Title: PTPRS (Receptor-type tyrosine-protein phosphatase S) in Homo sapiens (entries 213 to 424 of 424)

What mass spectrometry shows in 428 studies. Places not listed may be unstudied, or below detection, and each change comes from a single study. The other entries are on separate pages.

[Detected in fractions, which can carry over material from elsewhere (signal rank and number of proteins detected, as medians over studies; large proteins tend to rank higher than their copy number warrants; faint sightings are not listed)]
• blood plasma, depleted of abundant proteins	rank 300 of 2000 (2 studies, 200 to 390)
• NB-19 cells, culture medium	rank 190 of 750 (1 study)
• angular gyrus, sarkosyl-insoluble fraction	rank 620 of 7500 (1 study)
• MIA PaCa-2 cells, culture medium	rank 320 of 1900 (2 studies, 120 to 520)
• PANC-1 cells, culture medium	rank 290 of 1400 (2 studies, 250 to 330)
• blood serum, depleted of abundant proteins	rank 260 of 1100 (1 study)
• retinal pigment epithelium, mitochondria-enriched fraction	rank 520 of 4100 (1 study)
• cerebral cortex, sarkosyl-insoluble fraction	rank 350 of 1800 (1 study)
• K562 cells, lysosomes	rank 500 of 3700 (1 study)
• HEK293T cells, extracellular vesicles	rank 480 of 3400 (2 studies, 81 to 880)
• HCC4018 cells, culture medium	rank 340 of 1500 (1 study)
• MDA-MB-231 cells, culture medium	rank 490 of 2800 (2 studies, 420 to 560)
• MCF-12F cells, mitochondria	rank 420 of 2100 (1 study)
• fibroblasts, culture medium	rank 340 of 1300 (1 study)
• HEK293T cells, lysosomes	rank 520 of 2700 (1 study)
• HEK293T cells, culture medium	rank 400 of 1600 (1 study)
• RS4;11 cells, cell surface	rank 520 of 2600 (1 study)
• cerebrospinal fluid, extracellular vesicles	rank 370 of 1300 (1 study)
• T128 cells, cell surface	rank 550 of 2800 (1 study)
• LNCaP cells, extracellular vesicles	rank 670 of 3800 (1 study)
• SUIT-2 cells, culture medium	rank 480 of 1900 (1 study)
• SW480 cells, culture medium	rank 680 of 3700 (2 studies, 610 to 760)
• HEK293 cells, culture medium	rank 520 of 1900 (2 studies, 360 to 680)
• ASC52telo cells, extracellular vesicles	rank 740 of 3700 (1 study)
• iPSC-derived cortical neurons, insoluble fraction	rank 720 of 3200 (1 study)
• pancreatic cancer cell lines, culture medium	rank 820 of 4100 (1 study)
• cancer-associated fibroblasts, culture medium	rank 820 of 4100 (1 study)
• nasal epithelial cells, mucus	rank 830 of 4000 (1 study)
• HCT116 cells, culture medium	rank 670 of 2500 (1 study)
• seminal plasma, extracellular vesicles	rank 640 of 2200 (1 study)
• brain, sarkosyl-insoluble fraction	rank 670 of 2500 (1 study)
• ARH-77 cells, cell surface	rank 680 of 2500 (1 study)
• MDA-MB-468 cells, culture medium	rank 670 of 2400 (1 study)
• plasma cells, cell surface	rank 830 of 3500 (1 study)
• lung cancer cell lines, culture medium	rank 940 of 4100 (1 study)
• myoblasts, membranes	rank 810 of 3000 (1 study)
• bronchial epithelial cells, mucus	rank 1000 of 4000 (1 study)
• angular gyrus, Sarkosyl-soluble fraction	rank 1100 of 4000 (1 study)
• pancreatic cancer cell lines, cell surface	rank 1000 of 3600 (1 study)
• colorectal cancer cell lines, culture medium	rank 1100 of 4100 (1 study)
• Jurkat cells, extracellular vesicles	rank 1200 of 4600 (1 study)
• cerebral cortex, synaptoneurosomes	rank 1500 of 5400 (1 study)
• A549 cells, early endosomes (Homo sapiens with Influenza A virus)	rank 1900 of 7400 (1 study)
• A549 cells, late endosomes (Homo sapiens with Influenza A virus)	rank 1900 of 7200 (1 study)

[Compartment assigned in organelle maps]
• plasma membrane	HEK293 cells, SGBS adipocytes, iNeurons

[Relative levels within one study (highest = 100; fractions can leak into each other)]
• bone cancer cell lines 100, soft tissue cancer cell lines 69, esophagus cancer cell lines 58, autonomic ganglia cancer cell lines 54, down to haematopoietic and lymphoid cancer cell lines 16
• BT-549 cells 100, HCC1569 cells 82, MCF7 cells 77, LCC2 cells 56, down to HCC1187 cells 37
• MDA-MB-157 cells 100, HCC38 cells 89, MCF7 cells 76, T47D cells 68, down to SUM149PT cells 48
• BT-549 cells 100, HCC2157 cells 77, HCC1937 cells 73, HCC1599 cells 65, down to MDA-MB-468 cells 50
• EBV B lymphoblastoid cells cell surface 100, RS4;11 cells cell surface 14, REH cells cell surface 8, SEM cells cell surface 5, down to KOPN-8 cells cell surface 1
• MOLT-3 cells 100, KARPAS-45 cells 98, P12-ICHIKAWA cells 95, NALM-6 cells 79, down to 697 cells 6
• COR-L24 cells 100, TT cells 17, KYSE-270 cells 7
• subplate 100, spinal cord 82, cerebellar white matter 72, striatum 68, down to cerebral cortex 33
• CAL-33 cells 100, SK-N-AS cells 83, HEK293T cells 44, Jurkat cells 34
• HEK293T cells 100, RPE1 cells 76, U2OS cells 75, HCT116 cells 55
• NCI-H1437 cells culture medium 100, NCI-H1975 cells culture medium 39, NCI-H23 cells culture medium 8
• fractions of HEK293T cells: whole 100, microsomes 40, REEP5-positive ER membrane vesicles 34
• fractions of MDA-MB-231 cells: small extracellular vesicles 100, blebbisomes 75, motile vesicles 58, large extracellular vesicles 34

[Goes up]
• cisplatin vs dimethylformamide vehicle [human A549 lung carcinoma cells]: 2.1-fold (n=5)
• development group (neonates and infants) vs children and adults [brain microvessels isolated from post-mortem human cortex]: 3-fold (n=10)
• day 43 vs day 0 of differentiation [human cerebral organoids derived from stem cells]: 1.3-fold (n=4)
• day 70 vs day 0 of differentiation [human cerebral organoids derived from stem cells]: 1.6-fold (n=4)
• 3 µM Compound X (18 h) vs DMSO vehicle [primary human intrahepatic cholangiocytes grown in culture]: 1.6-fold (n=3)
• cortical organoids (IDMA medium) vs undifferentiated iPSCs [10-week cortical organoids differentiated from human induced pluripotent stem cells vs human induced pluripotent stem cells (UCLiOO017-A-1 line)]: 5.7-fold (n=3)
• cortical organoids (BrainPhys medium) vs undifferentiated iPSCs [10-week cortical organoids differentiated from human induced pluripotent stem cells vs human induced pluripotent stem cells (UCLiOO017-A-1 line)]: 4.6-fold (n=3)
• leader vs follower subpopulation [conditioned medium of human H1299 leader subpopulation cells vs conditioned medium of human H1299 follower subpopulation cells]: 2.2-fold (n=4)
• 14 days of differentiation (PBS) vs undifferentiated [human neural stem cells differentiated in culture for 14 days vs human neural stem cells in culture]: 3.1-fold (n=3)
• 60 days of differentiation vs undifferentiated stem cells [human neocortex-derived neuroepithelial stem cell cultures]: 1.6-fold (n=3)
• embryoid bodies vs iPSCs [embryoid bodies differentiated from human hi12 iPSCs vs human hi12 induced pluripotent stem cells]: 1.5-fold (n=3)
• V8 protease (24 h) vs vehicle control [culture medium of human HaCaT keratinocytes]: 2.1-fold (n=5)
• chloroquine vs untreated [human Hap1 cells]: 2.2-fold (n=2)
• chloroquine vs untreated, both DDI2 knockout [human Hap1 cells]: 2.1-fold (n=2)
• AOX expression in COX6B1 knockout vs COX6B1 knockout [human HEK293 cells]: 1.5-fold (n=3)
• chronic heat stress 39 °C for 4 days vs 37 °C, wild type [human HEK293T cells]: 1.5-fold (n=3)
• cPDS vs untreated [human HEK293T cells]: 1.7-fold (n=5)
• MG132 (from 2 h after infection) vs no MG132, in vaccinia virus infection at 12 h [human HFFF-TERT fibroblasts]: 1.6-fold (n=3)
• RSL3 vs vehicle (DMSO) [human HT-1080 fibrosarcoma cells]: 1.4-fold (n=3)
• Ngn2-induced neurons (18 days) vs hiPSCs [human hiPSC-derived Ngn2-induced neurons vs human hiPSCs]: 9.1-fold (n=2)
• day 1 vs day 0 of neuronal differentiation [H9 human embryonic stem cells differentiating into induced neurons by NGN2 induction]: 1.5-fold (n=2)
• day 2 vs day 0 of neuronal differentiation [H9 human embryonic stem cells differentiating into induced neurons by NGN2 induction]: 1.7-fold (n=2)
• day 6 vs day 0 of neuronal differentiation [H9 human embryonic stem cells differentiating into induced neurons by NGN2 induction]: 1.4-fold (n=2)
• day 8 vs day 0 of neuronal differentiation [H9 human embryonic stem cells differentiating into induced neurons by NGN2 induction]: 1.4-fold (n=2); this study has 2 more such comparisons
• 9 days of differentiation vs undifferentiated iPSCs [human iPSC-derived NGN2-induced glial-free excitatory neurons (igNeurons) differentiated from iPSCs]: 12-fold (n=3)
• day 40 neurons vs undifferentiated iPSCs [human iPSC-derived NGN2-induced glial-free excitatory neurons (igNeurons) differentiated from iPSCs]: 13-fold (n=3)
• day 7 of neuronal induction vs undifferentiated iPSCs [human iPSC-derived cells carrying doxycycline-inducible NGN2, cultured feeder-free]: 3.6-fold (n=3)
• day 14 of neuronal induction vs undifferentiated iPSCs [human iPSC-derived cells carrying doxycycline-inducible NGN2, cultured feeder-free]: 4.9-fold (n=3)
• day 3 of neuronal differentiation vs undifferentiated iPSCs [human KOLF2.1J iPSCs differentiated into neurons in culture]: 2.5-fold (n=5)
• day 7 of neuronal differentiation vs undifferentiated iPSCs [human KOLF2.1J iPSCs differentiated into neurons in culture]: 3-fold (n=5)
• day 10 of neuronal differentiation vs undifferentiated iPSCs [human KOLF2.1J iPSCs differentiated into neurons in culture]: 4.2-fold (n=5)
• day 14 of neuronal differentiation vs undifferentiated iPSCs [human KOLF2.1J iPSCs differentiated into neurons in culture]: 5.5-fold (n=5); this study has 2 more such comparisons
• day 5 vs day 3 of doxycycline-induced NGN3 differentiation [human NGN3-inducible iPSC-derived neurons (NGN3m line) differentiated in culture]: 3.8-fold (n=3)
• pitavastatin (24 h) vs DMSO, in BRAF-inhibitor resistant cells [human K029A melanoma cells]: 1.3-fold (n=3)
• pitavastatin (24 h) vs DMSO, in LacZ-expressing cells [chronically BRAF-inhibitor adapted human K029A melanoma cells]: 1.6-fold (n=3)
• MYLIP knockdown vs non-targeting control [lysosomes isolated by Lyso-IP from human K562 CRISPRi cells (total lysosomal extract)]: 1.6-fold (n=3)
• ATP6V1E1 knockdown vs non-targeting control [lysosomes isolated by Lyso-IP from human K562 CRISPRi cells (total lysosomal extract)]: 2.3-fold (n=3)
• hypoxia (1% O2, 48 h) then 5-day normoxic recovery vs normoxia at day 25 [iPSC-derived kidney organoids at day 25 of differentiation]: 1.7-fold (n=4)
• differentiation day 1 (24 h) vs proliferating myoblasts (day -1) [immortalized human KM155C25 skeletal muscle satellite cells]: 1.7-fold (n=3)
• differentiation day 2 (48 h) vs proliferating myoblasts (day -1) [immortalized human KM155C25 skeletal muscle satellite cells]: 1.5-fold (n=3)
• differentiation day 3 (72 h) vs proliferating myoblasts (day -1) [immortalized human KM155C25 skeletal muscle satellite cells]: 1.9-fold (n=3)
• differentiation day 4 (96 h) vs proliferating myoblasts (day -1) [immortalized human KM155C25 skeletal muscle satellite cells]: 1.8-fold (n=3)
• day 15 of differentiation vs day 0, wild type [human LUHMES cells differentiated towards neurons in culture]: quantified only in WT day 15 (n=3)
• A-83-01 vs no inhibitor, both with TGFb [human LX2 hepatic stellate cells]: 1.7-fold (n=3)
• cisplatin-resistant vs cisplatin-sensitive [human MDA-MB-231 triple-negative breast cancer cells]: 1.6-fold (n=3)
• cisplatin-resistant vs cisplatin-sensitive [human MDA-MB-231 triple-negative breast cancer cells]: 2.1-fold (n=3)
• palbociclib (7 days) vs DMSO, in serum-containing medium [human MDA-MB-231 breast cancer cells]: 3-fold (n=2)
• palbociclib (7 days) vs DMSO, serum-free medium for the last 24 h [human MDA-MB-231 breast cancer cells]: 2-fold (n=3)
• differentiation time point 10 vs time point 1 [human iPSC-derived patterned motor neurons]: 3.4-fold (n=2)
• ALKAL2 with lorlatinib vs ALKAL2 alone, 24 h [human NB1 neuroblastoma cells]: 1.5-fold (n=2)
• PC3 prostate cancer cells vs benign RWPE-1 cells, both in MEM [human PC3 prostate cancer cells vs human RWPE-1 benign prostate epithelial cells]: 2-fold (n=3)
• day 3 vs day 0 of neuronal induction, 2D culture [human ReNcell neural stem cells differentiated into neurons]: 2.4-fold (n=2)
• day 8 vs day 0 of neuronal induction, 2D culture [human ReNcell neural stem cells differentiated into neurons]: 2-fold (n=2)
• day 18 vs day 0 of neuronal induction, 2D culture [human ReNcell neural stem cells differentiated into neurons]: 1.7-fold (n=2)
• day 3 vs day 0 of neuronal induction, 3D culture [human ReNcell neural stem cells differentiated into neurons]: 1.6-fold (n=2)
• differentiated vs undifferentiated, wild type [human SH-SY5Y neuroblastoma cells]: 2-fold (n=3)
• 8 days vs 0 min of differentiation [human pluripotent stem cells differentiating into cerebral organoids]: 1.4-fold (n=4)
• EZH2 inhibitor vs DMSO [human SU-DHL-6 diffuse large B cell lymphoma cells]: 1.6-fold (n=4)
• DOT1L inhibitor plus EZH2 inhibitor vs DMSO [human SU-DHL-6 diffuse large B cell lymphoma cells]: 1.6-fold (n=4)
• TNF plus cycloheximide (4 h) vs before treatment [culture supernatant of human THP-1 cells]: 3.9-fold (n=4)
• TNF plus cycloheximide (24 h) vs before treatment [culture supernatant of human THP-1 cells]: 2-fold (n=4)
• tRNALeu(TAA) transfection vs no tRNA, both with 100 nM camptothecin [human TOV-112D ovarian cancer cells treated with transfection reagent]: 1.5-fold (n=3)
• chloroquine vs untreated [small extracellular vesicles from human triple-negative breast cancer cells]: 1.4-fold (n=3)
• chloroquine vs untreated, both in MAP1LC3B knockout [small extracellular vesicles from human triple-negative breast cancer cells]: 1.5-fold (n=2)

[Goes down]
• influenza A virus infection (18 h) vs mock [human A549 cells]: 2.4-fold (n=3)
• adrenocortical tumour vs normal adrenal tissue [adrenal gland tissue from children]: 2.1-fold (n=32)
• osteogenic induction for 14 days vs growth medium (day 0), mock control cells [human ASC/TERT1 adipose-derived mesenchymal stem cells carrying an empty vector]: 2.6-fold (n=3)
• osteogenic induction for 14 days vs growth medium (day 0), control shRNA cells [human ASC/TERT1 adipose-derived mesenchymal stem cells carrying a control shRNA vector]: 2.1-fold (n=3)
• COVID-19 patients vs healthy controls [high-abundance-protein-depleted serum from adult humans]: 1.4-fold (n=7)
• c9+FTLD-TDP vs healthy control [brain tissue from human donors]: 1.8-fold (n=10)
• triple-negative breast tumor vs matched adjacent non-tumor tissue [surgically resected breast tissue from patients with triple-negative breast cancer]: 3.4-fold (n=9)
• STM METTL3 inhibitor vs DMSO [secreted proteins in conditioned medium of cultured human cells]: 1.3-fold (n=4)
• rosiglitazone vs solvent control [adipocytes differentiated in culture from stromal vascular fraction cells of human subcutaneous adipose tissue]: 1.5-fold (n=7)
• Sendai virus (8 h) vs uninfected [human fibroblast cells]: 1.4-fold (n=2)
• COX6B1 knockout vs wild type [human HEK293 cells]: 1.5-fold (n=3)
• hypoxia (1% O2, 1 week) vs normoxia (21% O2) [human HEK293 wild-type cells]: 3.6-fold (n=3)
• diclofenac plus interleukin-6 vs interleukin-6 alone [human HepG2 hepatoma cells]: 1.8-fold (n=3)
• acetaminophen vs DMSO vehicle [human HepG2 hepatoma cells]: 1.8-fold (n=3)
• diclofenac vs DMSO vehicle [human HepG2 hepatoma cells]: 3.7-fold (n=3)
• HCMV infection (48 h) vs mock, in wild-type cells [human HFF-1 foreskin fibroblasts]: 1.9-fold (n=4)
• HCMV infection (72 h) vs mock, in wild-type cells [human HFF-1 foreskin fibroblasts]: 2.1-fold (n=4)
• HCMV infection (48 h) vs mock, in ZAP knockout cells [human HFF-1 foreskin fibroblasts]: 1.7-fold (n=4)
• HCMV infection (72 h) vs mock, in ZAP knockout cells [human HFF-1 foreskin fibroblasts]: 2.1-fold (n=4)
• vaccinia virus 4 h vs 18 h mock [human HFFF-TERT fibroblasts]: 1.3-fold (n=3)
• vaccinia virus 6 h vs 18 h mock [human HFFF-TERT fibroblasts]: 1.4-fold (n=3)
• vaccinia virus 8 h vs 18 h mock [human HFFF-TERT fibroblasts]: 1.4-fold (n=3)
• vaccinia virus 12 h vs 18 h mock [human HFFF-TERT fibroblasts]: 1.5-fold (n=3)
• vaccinia virus 18 h vs 18 h mock [human HFFF-TERT fibroblasts]: 1.7-fold (n=3)
• vaccinia virus infection (18 h) vs mock [human HFFF-TERT fibroblasts, cell-surface glycoprotein enrichment]: 2.5-fold (n=2)
• MVA infection with cytosine arabinoside (18 h) vs mock-infected [human HFFF-TERT telomerase-immortalised foreskin fibroblasts]: 1.6-fold (n=2)
• narciclasine (24 h) vs DMSO [human HMC3 microglial cells]: 4.3-fold (n=3)
• NCGC-6782 (1 µM, 24 h) vs DMSO [human HT-1080 cells]: 5.7-fold (n=4)
• hydrogen peroxide (2 h, lysed 24 h later) vs untreated [proliferative early-passage human IMR90 lung fibroblasts]: 1.8-fold (n=3)
• induced hepatocytes vs iPSCs, both control [induced hepatocytes differentiated from human iPSCs in culture vs human induced pluripotent stem cells]: 1.5-fold (n=5)
• lesional psoriasis skin vs healthy control skin [laser-microdissected inner epidermis (excluding stratum corneum) of human skin biopsies]: 1.6-fold (n=8)
• iPSC-derived endothelial cells (day 21) vs undifferentiated iPSCs [human iPSC-derived endothelial cells vs human induced pluripotent stem cells]: 7.9-fold (n=3)
• day 21 of differentiation vs day 0 iPSCs [human Ff-I01 iPSCs differentiated into hepatocyte-like cells in 2D culture]: 2.6-fold (n=3)
• erdafitinib-resistant vs parental [human JMSU1 bladder cancer cells]: 3.7-fold (n=3)
• CDS2 knockout vs control sgRNA [human K562 leukemia cells]: 1.7-fold (n=4)
• compound T (48 h) vs DMSO [human LNCaP cells]: 2.2-fold (n=3)
• CL1-5 cell line vs CL1-0 cell line [membrane proteins from human lung adenocarcinoma cell lines]: 2-fold (n=3)
• tamoxifen-resistant (TAMR) vs parental, both serum-starved and unstimulated [human MCF7 breast cancer cells]: 1.8-fold (n=3)
• long-term estrogen-deprived (LTED) cells in their own estrogen-free medium vs parental cells in normal medium [human MCF7 breast cancer cells]: 1.8-fold (n=3)
• IGF1 supplementation vs none, day 10 of differentiation [primary human myotubes differentiated in culture from skeletal muscle myoblasts in serum-free medium]: 2.6-fold (n=4)
• day 10 vs day 1 of differentiation, without IGF1 [primary human myotubes differentiated in culture from skeletal muscle myoblasts in serum-free medium]: 1.5-fold (n=4)
• day 10 vs day 1 of differentiation, with IGF1 [primary human myotubes differentiated in culture from skeletal muscle myoblasts in serum-free medium]: 3.5-fold (n=4)
• TGFb1 (20 ng/ml, 5 h) vs untreated, both with SETDB1 knockdown [conditioned medium of immortalized Duchenne muscular dystrophy human myotubes]: 2.6-fold (n=3)
• wheldone (1 µM, 24 h) vs DMSO [human OV231 ovarian cancer cells]: 1.5-fold (n=3)
• ATG9A knockout vs sgGAL4 control [human OVCAR-8 ovarian cancer cells]: 2-fold (n=3)
• day 59 duct-like organoids vs day 13 pancreatic progenitors [pancreatic cells differentiated in vitro from human embryonic stem cell line HUES8]: 1.7-fold (n=3)
• compound T (48 h) vs DMSO [human PC3 cells]: 1.9-fold (n=3)
• doxycycline-induced EWSR1-FLI1 knockdown vs untreated [human RD-ES Ewing sarcoma cells with doxycycline-inducible EWSR1-FLI1 shRNA]: 1.8-fold (n=3)
• 12 h after enzymatic dissociation vs undissociated monolayer [human induced pluripotent stem cell-derived retinal pigment epithelium monolayers]: 1.9-fold (n=3)
• 48 h after enzymatic dissociation vs undissociated monolayer [human induced pluripotent stem cell-derived retinal pigment epithelium monolayers]: 1.8-fold (n=3)
• heterozygous USP7 knockout vs wild type, differentiated [human SH-SY5Y neuroblastoma cells]: 2.2-fold (n=3)
• FT671 vs DMSO, undifferentiated [human SH-SY5Y neuroblastoma cells]: 16-fold (n=3)
• retinoic acid then retinoic acid plus TPA in 10% FBS for 6 days vs undifferentiated [human SH-SY5Y neuroblastoma cells]: 2.3-fold (n=3)
• retinoic acid then retinoic acid plus TPA in 3% FBS for 6 days vs undifferentiated [human SH-SY5Y neuroblastoma cells]: 1.7-fold (n=3)
• 2 days after wounding vs 1 day after wounding [full-thickness skin biopsies from leg wounds of healthy older adults]: 1.5-fold (n=14)
• 7 days after wounding vs 1 day after wounding [full-thickness skin biopsies from leg wounds of healthy older adults]: 1.8-fold (n=14)
• 40 nM bis-HTE-dd-cGAMP for 18 h vs untreated [human THP-1 monocytic cells]: 2.7-fold (n=4)
• temozolomide for 21 days vs untreated [human U251 glioblastoma cells under continuous temozolomide treatment]: 1.8-fold (n=5)
• MS chronic inactive lesion vs control white matter [laser-microdissected formalin-fixed post-mortem human brain tissue]: 7.3-fold (n=3)

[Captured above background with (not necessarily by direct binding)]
• HA-SARS-CoV-2 ORF3 pull-down vs control pull-down [anti-HA pull-downs from human A549 cells expressing HA-tagged viral proteins]: 18-fold (n=4)
• anti-PD-L1 proximity biotinylation pull-down vs IgG1 isotype control [streptavidin pull-downs of surface proximity-biotinylated proteins from human BLM melanoma cells]: 3.8-fold (n=3)
• furan-biotin BF with NBS oxidation vs DMSO only [avidin pull-downs from cultured human epithelial cells surface-labelled on ice]: quantified only in BF + NBS (n=3)
• mature ISG15 bait vs eDHFR bait, both with interferon-α for 24 h [anti-FLAG Virotrap particle pull-downs from human HEK293T cells]: 2.8-fold (n=4)
• non-conjugatable ISG15 bait vs eDHFR bait, both with interferon-α for 24 h [anti-FLAG Virotrap particle pull-downs from human HEK293T cells]: 2.5-fold (n=4)
• ISG15 precursor bait vs eDHFR bait, both with interferon-α for 24 h [anti-FLAG Virotrap particle pull-downs from human HEK293T cells]: 2.5-fold (n=4)
• TMEM192-3xHA vs TMEM192-2xFLAG IP, in parental cells [lysosome immunoprecipitations from human 293T cells expressing tagged TMEM192]: quantified only in PAR HA LysoIP (n=4)
• TMEM192-3xHA vs TMEM192-2xFLAG IP, in TECPR2 mutant cells [lysosome immunoprecipitations from human 293T cells expressing tagged TMEM192]: quantified only in MUT HA LysoIP (n=4)
• PLD3-FLAG pull-down vs untagged PLD3 control [anti-FLAG pull-downs from human HEK293T cells co-expressing PLD3 and FICD]: quantified only in PLD3-FLAG bait (n=3)
• GFP-TSPN6 pull-down vs GFP alone [anti-GFP pull-downs from human MCF-7 cells overexpressing GFP-tagged proteins vs anti-GFP pull-downs from human MCF-7 cells overexpressing GFP]: quantified only in GFP-TSPN6 (n=4)
• Flag-UBL3 pull-down vs Flag-UBL3 C113/114A mutant pull-down [anti-FLAG pull-downs from human MDA-MB-231 cells]: quantified only in Flag-UBL3 (n=3)
• TLR7 probe vs IgG control [streptavidin pull-downs of cell-surface proximity-labelled human MEL562 melanoma cells]: quantified only in TLR7 probe (n=3)
• Ac4GalNAz-labelled pull-down vs vehicle (DMSO) pull-down [streptavidin pull-downs of newly synthesized extracellular matrix proteins from human NCI-H358 lung carcinoma cells grown in decellularized rat lung scaffolds]: quantified only in scaffold Ac4GalNAz (n=3)
• Ac4GalNAz-labelled pull-down vs vehicle (DMSO) pull-down [streptavidin pull-downs of newly synthesized extracellular matrix proteins from human NCI-H358 lung carcinoma cell tumoroids]: quantified only in tumoroid Ac4GalNAz (n=4)
• StcE E447D pull-down vs unenriched lysate [StcE E447D mucin pull-downs from human OVCAR-3 ovarian cancer cell lysate vs human OVCAR-3 ovarian cancer cell lysate]: 12-fold (n=3)
• endocytosed biotinylated capture vs control capture, hypoxia [streptavidin pull-downs from patient-derived glioblastoma culture U3017MG]: quantified only in Endocytosed hypoxia (n=3)
• mouse anti-ITM2B pull-down vs mouse IgG control [anti-ITM2B immunoprecipitates from post-mortem human retina]: 5.1-fold (n=3, technical repeats)

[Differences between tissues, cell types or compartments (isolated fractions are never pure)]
• extracellular vesicles vs neat plasma [Homo sapiens blood plasma]: 7.5-fold lower (n=2, technical repeats)
• density fraction 8 vs fraction 1 [extracellular vesicles isolated by density gradient from postmortem brain tissue of individuals with Alzheimer's disease]: 1.7-fold lower (n=5)
• CAF secretome vs colorectal cancer cell secretome [Homo sapiens culture medium]: 1.4-fold higher (n=9)
• isolated cerebral vessels vs bulk cortical tissue [cortical brain tissue of healthy adult humans]: 7.2-fold lower (n=4)
• microsomes vs cell lysate [human HEK293T cells expressing cleavable epitope-tagged REEP5]: 2.5-fold lower (n=3)
• microsomes vs cell lysate [human HEK293T cells expressing cleavable epitope-tagged SEC61b]: 1.7-fold lower (n=3)
• HUVECs vs iPSCs [Homo sapiens]: quantified only in iPSC (n=3)
• 30,000 g pellet vs 10,000 g pellet [extracellular vesicles from conditioned medium of human Jurkat cells]: 1.9-fold higher (n=3)
• 100,000 g pellet vs 10,000 g pellet [extracellular vesicles from conditioned medium of human Jurkat cells]: 4.1-fold higher (n=3)
• MoVes vs small EVs [extracellular vesicles from human MDA-MB-231 breast cancer cells]: 1.6-fold lower (n=3)
• extracellular vesicle fraction vs soluble factor fraction [serum-free conditioned medium of human MRC5 lung fibroblasts]: 4.6-fold lower (n=5)
• ductal organoids vs exocrine tissue [Homo sapiens]: quantified only in Exocrine tissue (n=2)
• spinal cord vs cerebral cortex [formalin-fixed paraffin-embedded mid-gestation human fetal brain tissue (14-16 gestational weeks)]: 2.1-fold higher (n=6)
• fibroblast-like synoviocytes vs mesenchymal stromal cells [Homo sapiens]: 7.6-fold higher (n=5)